== Escherichia coli Oligoribonuclease (orn) ==

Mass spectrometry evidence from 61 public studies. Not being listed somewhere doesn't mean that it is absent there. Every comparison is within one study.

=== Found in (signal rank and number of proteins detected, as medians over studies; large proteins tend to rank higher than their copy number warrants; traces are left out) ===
cultured cells (Escherichia coli with Escherichia virus T7) [#520 of 2700 (1 study)]
cultured cells (Escherichia coli with Escherichia phage hildybeyeler) [#770 of 2400 (1 study)]
cultured cells [#720 of 1800 (56 studies, middle half 590 to 860)]
cultured cells (Escherichia coli with Eggerthella lenta) [#650 of 1300 (1 study)]
biofilm [#1000 of 2100 (2 studies, 920 to 1200)]
cultured cells (Escherichia coli with Piromyces finnis) [#1100 of 1600 (1 study)]
SNU-C5 cells (Homo sapiens with Escherichia coli) [#5500 of 9100 (1 study)]

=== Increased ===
EPEC-0 infection (2 h) vs uninfected [human SNU-C5 colorectal cancer cells]: 20-fold (n=2)
EPEC-1 infection (2 h) vs uninfected [human SNU-C5 colorectal cancer cells]: 110-fold (n=2)
EPEC-2 infection (2 h) vs uninfected [human SNU-C5 colorectal cancer cells]: 89-fold (n=2)
EPEC-1 TirAA infection (2 h) vs uninfected [human SNU-C5 colorectal cancer cells]: 130-fold (n=2)

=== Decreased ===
evolved K4Me1 vs K4e parental strain, during mevalonate production [engineered formatotrophic Escherichia coli K4 strains carrying the mevalonate pathway plasmid]: 1.8-fold (n=4)
evolved K4Me2 vs K4e parental strain, during mevalonate production [engineered formatotrophic Escherichia coli K4 strains carrying the mevalonate pathway plasmid]: 3.9-fold (n=4)

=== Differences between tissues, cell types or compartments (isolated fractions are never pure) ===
outer membrane vesicles vs parent whole bacteria [Escherichia coli cultured cells]: 11-fold lower (n=3)